APZ42_015785 Alphabet in Daphnia magna [A0A0P5BBB9]

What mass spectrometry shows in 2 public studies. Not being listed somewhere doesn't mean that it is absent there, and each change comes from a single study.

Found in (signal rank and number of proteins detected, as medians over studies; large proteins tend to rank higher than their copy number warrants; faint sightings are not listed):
gut	no. 470 of 5000 (1 study)
whole body	no. 820 of 4400 (1 study)
whole organism	no. 810 of 2300 (1 study)